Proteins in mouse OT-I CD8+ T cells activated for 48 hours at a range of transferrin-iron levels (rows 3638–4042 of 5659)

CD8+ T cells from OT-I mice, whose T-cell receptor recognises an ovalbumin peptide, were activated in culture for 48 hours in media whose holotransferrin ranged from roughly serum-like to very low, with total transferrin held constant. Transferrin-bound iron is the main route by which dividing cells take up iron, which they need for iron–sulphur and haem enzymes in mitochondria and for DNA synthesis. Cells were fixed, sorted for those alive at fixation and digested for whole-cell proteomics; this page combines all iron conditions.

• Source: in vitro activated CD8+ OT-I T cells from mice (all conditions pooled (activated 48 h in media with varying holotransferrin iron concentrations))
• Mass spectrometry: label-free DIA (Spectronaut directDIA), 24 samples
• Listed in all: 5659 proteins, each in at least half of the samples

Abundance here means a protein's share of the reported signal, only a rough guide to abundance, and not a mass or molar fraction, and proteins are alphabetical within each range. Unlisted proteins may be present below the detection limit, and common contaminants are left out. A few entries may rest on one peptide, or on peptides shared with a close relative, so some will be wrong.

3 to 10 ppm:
• Angio-associated migratory protein (Aamp)
• Phosphatidylserine lipase ABHD16A (Abhd16a)
• BRISC complex subunit Abraxas 2 (Abraxas2)
• Adrenocortical dysplasia protein (Acd)
• Cytoplasmic aconitate hydratase (Aco1)
• Actin-related protein 5 (Actr5)
• Actin-related protein 8 (Actr8)
• Acylphosphatase-1 (Acyp1)
• Arf-GAP with GTPase, ANK repeat and PH domain-containing protein 3 (Agap3)
• 1-acyl-sn-glycerol-3-phosphate acyltransferase epsilon (Agpat5)
• AFG2-interacting ribosome maturation factor (Airim)
• Aflatoxin B1 aldehyde reductase member 2 (Akr7a2)
• Aldehyde dehydrogenase X, mitochondrial (Aldh1b1)
• Alpha-1,3/1,6-mannosyltransferase ALG2 (Alg2)
• Polyunsaturated fatty acid (12S)/(13S)-lipoxygenase, epidermal-type (Alox12e)
• Protein angel homolog 2 (Angel2)
• Serine/threonine-protein phosphatase 6 regulatory ankyrin repeat subunit C (Ankrd52)
• DCC-interacting protein 13-alpha (Appl1)
• Arf-GAP with Rho-GAP domain, ANK repeat and PH domain-containing protein 1 (Arap1)
• Cotranscriptional regulator ARB2A (Arb2a)
• Rho GTPase-activating protein 19 (Arhgap19)
• ArhGAP9 (Arhgap9)
• AT-rich interactive domain-containing protein 4A (Arid4a)
• T-cell ecto-ADP-ribosyltransferase 2 (Art2b)
• Histone chaperone ASF1A (Asf1a)
• Aspartyl/asparaginyl beta-hydroxylase (Asph)
• Activating transcription factor 7-interacting protein 1 (Atf7ip)
• Ubiquitin-like-conjugating enzyme ATG3 (Atg3)
• Autophagy protein 5 (Atg5)
• Sodium/potassium-transporting ATPase subunit beta-1 (Atp1b1)
• Plasma membrane calcium-transporting ATPase 4 (Atp2b4)
• Beta-1,4-galactosyltransferase 6 (B4galt6)
• Bromodomain adjacent to zinc finger domain protein 2A (Baz2a)
• B-cell lymphoma/leukemia 10 (Bcl10)
• Bcl-2-like protein 13 (Bcl2l13)
• Baculoviral IAP repeat-containing protein 5 (Birc5)
• B-cell linker protein (Blnk)
• BolA-like protein 1 (Bola1)
• Bromodomain-containing protein 8 (Brd8)
• Bromodomain-containing protein 9 (Brd9)
• B- and T-lymphocyte attenuator (Btla)
• Nuclear nucleic acid-binding protein C1D (C1d)
• Calpain-2 catalytic subunit (Capn2)
• Coiled-coil and C2 domain-containing protein 1A (Cc2d1a)
• Coiled-coil domain-containing protein 25 (Ccdc25)
• Copper chaperone for superoxide dismutase (Ccs)
• Centromere protein H (Cenph)
• Centrosome-associated protein CEP250 (Cep250)
• MICOS complex subunit Mic25 (Chchd6)
• Chromodomain-helicase-DNA-binding protein 2 (Chd2)
• Charged multivesicular body protein 2a (Chmp2a)
• Charged multivesicular body protein 3 (Chmp3)
• Probable cytosolic iron-sulfur protein assembly protein CIAO1 (Ciao1)
• Protein capicua homolog (Cic)
• Corepressor interacting with RBPJ 1 (Cir1)
• Cytoskeleton-associated protein 2 (Ckap2)
• Citramalyl-CoA lyase, mitochondrial (Clybl)
• CKLF-like MARVEL transmembrane domain-containing protein 7 (Cmtm7)
• CCR4-NOT transcription complex subunit 6-like (Cnot6l)
• Cytochrome c oxidase assembly factor 7 (Coa7)
• COMM domain-containing protein 4 (Commd4)
• COMM domain-containing protein 6 (Commd6)
• COP9 signalosome complex subunit 7b (Cops7b)
• Ubiquinone biosynthesis protein COQ9, mitochondrial (Coq9)
• Cytochrome c oxidase copper chaperone (Cox17)
• Cytochrome c oxidase assembly protein COX20, mitochondrial (Cox20)
• Carnitine O-palmitoyltransferase 1, liver isoform (Cpt1a)
• Cathepsin S (Ctss)
• Transmembrane reductase CYB561D2 (Cyb561d2)
• Cytochrome b-245 light chain (Cyba)
• Ubiquitin carboxyl-terminal hydrolase CYLD (Cyld)
• CYFIP-related Rac1 interactor A (Cyria)
• Acyl-CoA-binding protein (Dbi)
• DDB1- and CUL4-associated factor 5 (Dcaf5)
• DET1- and DDB1-associated protein 1 (Dda1)
• DNA damage-binding protein 2 (Ddb2)
• ATP-dependent RNA helicase DDX19A (Ddx19a)
• DENN domain-containing protein 10 (Dennd10)
• Deoxyribose-phosphate aldolase (Dera)
• D-glutamate cyclase, mitochondrial (Dglucy)
• Mitochondrial import inner membrane translocase subunit TIM14 (Dnajc19)
• Protein downstream neighbor of Son (Donson)
• 2-(3-amino-3-carboxypropyl)histidine synthase subunit 2 (Dph2)
• Ribonuclease 3 (Drosha)
• Desmoplakin (Dsp)
• Destrin (Dstn)
• D-aminoacyl-tRNA deacylase 1 (Dtd1)
• Enoyl-CoA delta isomerase 2 (Eci2)
• Protein ECT2 (Ect2)
• Elongator complex protein 6 (Elp6)
• ER membrane protein complex subunit 6 (Emc6)
• Echinoderm microtubule-associated protein-like 2 (Eml2)
• Ergosterol biosynthetic protein 28 homolog (Erg28)
• Nuclease EXOG, mitochondrial (Exog)
• Fas apoptotic inhibitory molecule 1 (Faim)
• Protein FAM133B (Fam133b)
• Protein FAM177A1 (Fam177a1)
• Protein FAM76B (Fam76b)
• FAST kinase domain-containing protein 2, mitochondrial (Fastkd2)
• F-box only protein 3 (Fbxo3)
• Forkhead box protein P4 (Foxp4)
• FERM domain-containing protein 8 (Frmd8)
• Alpha-ketoglutarate-dependent dioxygenase FTO (Fto)
• Frataxin, mitochondrial (Fxn)
• FXYD domain-containing ion transport regulator 5 (Fxyd5)
• Gamma-aminobutyric acid receptor-associated protein-like 2 (Gabarapl2)
• 1,4-alpha-glucan-branching enzyme (Gbe1)
• GRIP and coiled-coil domain-containing protein 2 (Gcc2)
• Glycerophosphodiester phosphodiesterase 1 (Gde1)
• Gem-associated protein 6 (Gemin6)
• Gem-associated protein 7 (Gemin7)
• FAD-linked sulfhydryl oxidase ALR (Gfer)
• Glucocorticoid modulatory element-binding protein 1 (Gmeb1)
• Guanine nucleotide-binding protein G(I)/G(S)/G(O) subunit gamma-12 (Gng12)
• N-acetylglucosamine-6-sulfatase (Gns)
• GON-4-like protein (Gon4l)
• Golgi SNAP receptor complex member 1 (Gosr1)
• G patch domain-containing protein 11 (Gpatch11)
• G protein-regulated inducer of neurite outgrowth 3 (Gprin3)
• GRAM domain-containing protein 2B (Gramd2b)
• General transcription factor 3C polypeptide 4 (Gtf3c4)
• Histone H2B type 2-B (H2bc18)
• HAUS augmin-like complex subunit 2 (Haus2)
• HEAT repeat-containing protein 6 (Heatr6)
• E3 ubiquitin-protein ligase HERC2 (Herc2)
• E3 ISG15--protein ligase Herc6 (Herc6)
• Hypermethylated in cancer 2 protein (Hic2)
• Adenosine 5'-monophosphoramidase HINT2 (Hint2)
• High mobility group protein 20A (Hmg20a)
• Non-histone chromosomal protein HMG-14 (Hmgn1)
• Protein Hook homolog 3 (Hook3)
• Iron-sulfur cluster co-chaperone protein HscB (Hscb)
• Estradiol 17-beta-dehydrogenase 11 (Hsd17b11)
• Inactive hydroxysteroid dehydrogenase-like protein 1 (Hsdl1)
• Heat shock factor protein 2 (Hsf2)
• Interferon-activable protein 211 (Ifi211)
• Interferon gamma (Ifng)
• Cation-independent mannose-6-phosphate receptor (Igf2r)
• Interleukin-2 (Il2)
• SOSS complex subunit C (Inip)
• Iron-responsive element-binding protein 2 (Ireb2)
• Interferon regulatory factor 9 (Irf9)
• Iron-sulfur cluster assembly enzyme ISCU (Iscu)
• Isochorismatase domain-containing protein 1 (Isoc1)
• Isochorismatase domain-containing protein 2A (Isoc2a)
• Inosine triphosphate pyrophosphatase (Itpa)
• Protein jagunal homolog 1 (Jagn1)
• Jupiter microtubule associated homolog 1 (Jpt1)
• Lysine-specific histone demethylase 1B (Kdm1b)
• Lysine-specific demethylase 4A (Kdm4a)
• Lysine-specific demethylase 5C (Kdm5c)
• KH homology domain-containing protein 4 (Khdc4)
• Krueppel-like factor 16 (Klf16)
• Lysosome-associated membrane glycoprotein 2 (Lamp2)
• Leucine carboxyl methyltransferase 1 (Lcmt1)
• Lysophospholipid acyltransferase LPCAT4 (Lpcat4)
• Alpha-2-macroglobulin receptor-associated protein (Lrpap1)
• Protein LSM14 homolog B (Lsm14b)
• U6 snRNA-associated Sm-like protein LSm2 (Lsm2)
• Dual specificity mitogen-activated protein kinase kinase 4 (Map2k4)
• Mitogen-activated protein kinase kinase kinase 7 (Map3k7)
• Mitogen-activated protein kinase 3 (Mapk3)
• Microtubule-associated protein RP/EB family member 2 (Mapre2)
• Meiosis regulator and mRNA stability factor 1 (Marf1)
• MAU2 chromatid cohesion factor homolog (Mau2)
• Methylcrotonoyl-CoA carboxylase subunit alpha, mitochondrial (Mccc1)
• Methylcrotonoyl-CoA carboxylase beta chain, mitochondrial (Mccc2)
• MAPK regulated corepressor interacting protein 2 (Mcrip2)
• Chromatin modification-related protein MEAF6 (Meaf6)
• Mediator of RNA polymerase II transcription subunit 11 (Med11)
• Mediator of RNA polymerase II transcription subunit 19 (Med19)
• Mediator of RNA polymerase II transcription subunit 20 (Med20)
• Mediator of RNA polymerase II transcription subunit 21 (Med21)
• Mediator of RNA polymerase II transcription subunit 28 (Med28)
• Mediator of RNA polymerase II transcription subunit 29 (Med29)
• Mediator of RNA polymerase II transcription subunit 30 (Med30)
• Myocyte-specific enhancer factor 2D (Mef2d)
• Meiosis-specific with OB domain-containing protein (Meiob)
• Maternal embryonic leucine zipper kinase (Melk)
• N(6)-adenosine-methyltransferase non-catalytic subunit METTL14 (Mettl14)
• MAX gene-associated protein (Mga)
• Maltase-glucoamylase (Mgam)
• Mitochondrial intermediate peptidase (Mipep)
• Protein MIX23 (Mix23)
• MOB kinase activator 3A (Mob3a)
• Mitochondrial pyruvate carrier 1 (Mpc1)
• Mitochondrial pyruvate carrier 2 (Mpc2)
• 3-mercaptopyruvate sulfurtransferase (Mpst)
• MRG/MORF4L-binding protein (Mrgbp)
• Large ribosomal subunit protein bL35m (Mrpl35)
• Large ribosomal subunit protein mL51 (Mrpl51)
• Large ribosomal subunit protein mL63 (Mrpl57)
• Large ribosomal subunit protein mL66 (Mrps18a)
• Small ribosomal subunit protein mS33 (Mrps33)
• Mdm2-binding protein (Mtbp)
• Translation initiation factor IF-2, mitochondrial (Mtif2)
• Phosphatidylinositol-3-phosphate phosphatase MTMR1 (Mtmr1)
• NADH-ubiquinone oxidoreductase chain 4 (Mtnd4)
• Methionine synthase (Mtr)
• Mitotic-spindle organizing protein 2 (Mzt2)
• SOSS complex subunit B2 (Nabp1)
• NEDD8-activating enzyme E1 regulatory subunit (Nae1)
• Neurochondrin (Ncdn)
• Neutrophil cytosol factor 1 (Ncf1)
• Nuclear distribution protein nudE homolog 1 (Nde1)
• Enhancer of filamentation 1 (Nedd9)
• Nuclear envelope integral membrane protein 1 (Nemp1)
• Sialidase-1 (Neu1)
• NF-kappa-B inhibitor delta (Nfkbid)
• NF-kappa-B-activating protein (Nkap)
• Nuclear receptor-binding protein (Nrbp1)
• Cytosolic purine 5'-nucleotidase (Nt5c2)
• 5'-nucleotidase domain-containing protein 1 (Nt5dc1)
• 5'-nucleotidase domain-containing 2 (Nt5dc2)
• N-terminal Xaa-Pro-Lys N-methyltransferase 1 (Ntmt1)
• Cancer-related nucleoside-triphosphatase homolog (Ntpcr)
• Nuclear ubiquitous casein and cyclin-dependent kinase substrate 1 (Nucks1)
• Acyl-coenzyme A diphosphatase NUDT19 (Nudt19)
• Nuclear RNA export factor 3 (Nxf3)
• NTF2-related export protein 1 (Nxt1)
• ORM1-like protein 1 (Ormdl1/Ormdl2)
• ORM1-like protein 3 (Ormdl3)
• Oxysterol-binding protein-related protein 11 (Osbpl11)
• Oxysterol-binding protein-related protein 9 (Osbpl9)
• Ubiquitin thioesterase otulin (Otulin)
• ATPase PAAT (Paat)
• Phosphoprotein associated with glycosphingolipid-enriched microdomains 1 (Pag1)
• Poly(A) polymerase gamma (Papolg)
• Bifunctional 3'-phosphoadenosine 5'-phosphosulfate synthase 1 (Papss1)
• Lymphokine-activated killer T-cell-originated protein kinase (Pbk)
• mRNA (2'-O-methyladenosine-N(6)-)-methyltransferase (Pcif1)
• Pericentriolar material 1 protein (Pcm1)
• Peroxisomal membrane protein PEX16 (Pex16)
• Peroxisomal biogenesis factor 3 (Pex3)
• Polyhomeotic-like protein 3 (Phc3)
• Phosphatidylinositol 4-kinase type 2-alpha (Pi4k2a)
• E3 SUMO-protein ligase PIAS1 (Pias1)
• E3 SUMO-protein ligase PIAS4 (Pias4)
• GPI-anchor transamidase component PIGT (Pigt)
• Putative phospholipase B-like 2 (Plbd2)
• Pleckstrin homology domain-containing family H member 1 (Plekhh1)
• Pleckstrin homology domain-containing family O member 2 (Plekho2)
• Multifunctional procollagen lysine hydroxylase and glycosyltransferase LH3 (Plod3)
• Pyridoxal phosphate homeostasis protein (Plpbp)
• Polyamine-modulated factor 1 (Pmf1)
• PMS1 homolog 1, mismatch repair system component (Pms1)
• Arginine/serine-rich protein PNISR (Pnisr)
• GDP-fucose protein O-fucosyltransferase 1 (Pofut1)
• Protein O-glucosyltransferase 1 (Poglut1)
• DNA-directed RNA polymerase III subunit RPC4 (Polr3d)
• DNA-directed RNA polymerase III subunit RPC6 (Polr3f)
• Proteasome maturation protein (Pomp)
• Serum paraoxonase/arylesterase 2 (Pon2)
• Protein phosphatase 1A (Ppm1a)
• Protein phosphatase 1B (Ppm1b)
• Protein phosphatase 1H (Ppm1h)
• Protein phosphatase 1 regulatory subunit 12C (Ppp1r12c)
• Serine/threonine-protein phosphatase 2A 56 kDa regulatory subunit alpha isoform (Ppp2r5a)
• Protein phosphatase 3 catalytic subunit alpha (Ppp3ca)
• Serine/threonine-protein phosphatase 2B catalytic subunit beta isoform (Ppp3cb)
• PRA1 family protein 2 (Praf2)
• Papillary Renal Cell carcinoma (Translocation-associated) (Prcc)
• Perforin-1 (Prf1)
• 5'-AMP-activated protein kinase subunit beta-1 (Prkab1)
• Protein kinase C beta type (Prkcb)
• 26S proteasome non-ATPase regulatory subunit 10 (Psmd10)
• Proteasome activator complex subunit 4 (Psme4)
• Proteasome inhibitor PI31 subunit (Psmf1)
• Proteasome assembly chaperone 4 (Psmg4)
• tRNA pseudouridine synthase-like 1 (Pusl1)
• Paxillin (Pxn)
• Apoptosis-associated speck-like protein containing a CARD (Pycard)
• Uncharacterized protein CXorf38 homolog (Q8C5K5)
• Uncharacterized protein KIAA1143 homolog (Q8K039)
• UPF0729 protein C18orf32 homolog (Q91WE4)
• Ashwin (Q922M7)
• Rab11 family-interacting protein 1 (Rab11fip1)
• Ras-related protein Rab-5B (Rab5b)
• Rab GTPase-binding effector protein 1 (Rabep1)
• Rab GTPase-activating protein 1 (Rabgap1)
• Rab-like protein 3 (Rabl3)
• Rab-like protein 6 (Rabl6)
• DNA repair and recombination protein RAD54-like (Rad54l)
• Ran-binding protein 10 (Ranbp10)
• Rap guanine nucleotide exchange factor (GEF) 6 (Rapgef6)
• RAS guanyl-releasing protein 2 (Rasgrp2)
• Receptor expression-enhancing protein 4 (Reep4)
• Receptor expression-enhancing protein 5 (Reep5)
• Transcription factor RelB (Relb)
• Rho-related GTP-binding protein RhoF (Rhof)
• Serine/threonine-protein kinase RIO3 (Riok3)
• E3 ubiquitin-protein ligase RMND5A (Rmnd5a)
• Ribonuclease H1 (Rnaseh1)
• Ribonuclease T2-A (Rnaset2a/Rnaset2b)
• Ribonuclease P protein subunit p14 (Rpp14)
• Ribonuclease P protein subunit p40 (Rpp40)
• Regulatory-associated protein of mTOR (Rptor)
• Lysine-specific demethylase 9 (Rsbn1)
• RWD domain-containing protein 1 (Rwdd1)
• Retinoic acid receptor RXR-beta (Rxrb)
• Protein SAAL1 (Saal1)
• SAM domain-containing protein SAMSN-1 (Samsn1)
• Small COPII coat GTPase SAR1A (Sar1a)
• Spindle assembly abnormal protein 6 homolog (Sass6)
• Secretory carrier-associated membrane protein 4 (Scamp4)
• Sodium channel modifier 1 (Scnm1)
• Selenoprotein F (Selenof)
• Ethanolaminephosphotransferase 1 (Selenoi)
• L-selectin (Sell)
• Selenide, water dikinase 1 (Sephs1)
• Probable helicase senataxin (Setx)
• Sphingosine-1-phosphate phosphatase 1 (Sgpp1)
• Protein SHQ1 homolog (Shq1)
• Single Ig IL-1-related receptor (Sigirr)
• SLAM family member 7 (Slamf7)
• Solute carrier family 12 member 2 (Slc12a2)
• Solute carrier family 12 member 4 (Slc12a4)
• Sodium-dependent phosphate transporter 1 (Slc20a1)
• Mitochondrial dicarboxylate carrier (Slc25a10)
• Solute carrier family 25 member 32 (Slc25a32)
• Solute carrier family 35 member E1 (Slc35e1)
• Sodium-coupled neutral amino acid symporter 2 (Slc38a2)
• Sarcolemmal membrane-associated protein (Slmap)
• Essential MCU regulator, mitochondrial (Smdt1)
• Telomerase-binding protein EST1A (Smg6)
• Sorting nexin-12 (Snx12)
• Superoxide dismutase [Cu-Zn] (Sod1)
• Ankyrin repeat domain-containing protein SOWAHB (Sowahb)
• C-Jun-amino-terminal kinase-interacting protein 4 (Spag9)
• Mitochondrial inner membrane m-AAA protease component paraplegin (Spg7)
• Signal recognition particle 19 kDa protein (Srp19)
• Signal transducing adapter molecule 2 (Stam2)
• STING ER exit protein (Steep1)
• Serine/threonine-protein kinase 38 (Stk38)
• Syntaxin-11 (Stx11)
• Syntaxin-18 (Stx18)
• Sin3 histone deacetylase corepressor complex component SDS3 (Suds3)
• SURP and G-patch domain-containing protein 2 (Sugp2)
• Inactive C-alpha-formylglycine-generating enzyme 2 (Sumf2)
• STAGA complex 65 subunit gamma (Supt7l)
• Synaptojanin-1 (Synj1)
• Synergin gamma (Synrg)
• SUZ RNA-binding domain-containing (Szrd1)
• Transcriptional adapter 3 (Tada3)
• TATA box-binding protein-associated factor RNA polymerase I subunit B (Taf1b)
• TAF6-like RNA polymerase II p300/CBP-associated factor-associated factor 65 kDa subunit 6L (Taf6l)
• Transcription initiation factor TFIID subunit 7 (Taf7)
• Transcription initiation factor TFIID subunit 8 (Taf8)
• TBC1 domain family member 2B (Tbc1d2b)
• Testis-expressed protein 264 homolog (Tex264)
• TFG protein (Tfg)
• Mitochondrial import inner membrane translocase subunit Tim22 (Timm22)
• Transmembrane protein 230 (Tmem230)
• TATA element modulatory factor (Tmf1)
• Thioredoxin-related transmembrane protein 2 (Tmx2)
• Thioredoxin-related transmembrane protein 4 (Tmx4)
• Target of Myb1 membrane trafficking protein (Tom1)
• Mitochondrial import receptor subunit TOM6 homolog (Tomm6)
• DNA topoisomerase 3-alpha (Top3a)
• Torsin-1A (Tor1a)
• T-cell receptor alpha chain constant (Trac)
• TNF receptor-associated factor 6 (Traf6)
• Trafficking protein particle complex subunit 11 (Trappc11)
• Zinc finger protein RFP (Trim27)
• E3 ubiquitin-protein ligase TRIM32 (Trim32)
• Thyroid hormone receptor interactor 11 (Trip11)
• Pseudouridylate synthase TRUB1 (Trub1)
• TSC22 domain family protein 4 (Tsc22d4)
• tRNA-splicing endonuclease subunit Sen34 (Tsen34)
• Tetratricopeptide repeat protein 12 (Ttc12)
• Tetratricopeptide repeat protein 7A (Ttc7a)
• Transcription termination factor 1 (Ttf1)
• Tubulin beta-1 chain (Tubb1)
• Terminal uridylyltransferase 4 (Tut4)
• Thioredoxin domain-containing protein 15 (Txndc15)
• S-adenosyl-L-methionine-dependent tRNA 4-demethylwyosine synthase TYW1 (Tyw1)
• Ubiquitin-conjugating enzyme E2 A (Ube2a)
• Ubiquitin-conjugating enzyme E2 G2 (Ube2g2)
• Ubiquitin-conjugating enzyme E2 Q1 (Ube2q1)
• Ubiquitin-conjugating enzyme E2 T (Ube2t)
• Ubiquitin-protein ligase E3C (Ube3c)
• Upstream-binding protein 1 (Ubp1)
• E3 ubiquitin-protein ligase UHRF2 (Uhrf2)
• BRCA1-A complex subunit RAP80 (Uimc1)
• Uroporphyrinogen decarboxylase (Urod)
• Ubiquitin carboxyl-terminal hydrolase 34 (Usp34)
• U3 small nucleolar RNA-associated protein 14 homolog B (Utp14b)
• Spermatogenesis-defective protein 39 homolog (Vipas39)
• WD repeat-containing protein 37 (Wdr37)
• WD repeat-containing protein 48 (Wdr48)
• Winged helix repair factor 1 (Whr1)
• Exportin-6 (Xpo6)
• Splicing factor YJU2 (Yju2)
• Zinc finger and BTB domain-containing protein 7A (Zbtb7a)
• Zinc finger CCCH domain-containing protein 8 (Zc3h8)
• Zinc finger CCHC domain-containing protein 10 (Zcchc10)
• Palmitoyltransferase ZDHHC13 (Zdhhc13)
• Palmitoyltransferase ZDHHC20 (Zdhhc20)
• Zinc finger CCCH-type with G patch domain-containing protein (Zgpat)
• Zinc finger protein 280C (Znf280c)
• Zinc finger protein 512 (Znf512)
• Zinc finger protein 592 (Znf592)
• Zinc finger HIT domain-containing protein 2 (Znhit2)
• Zinc finger SWIM domain-containing protein 8 (Zswim8)
• Protein zwilch homolog (Zwilch)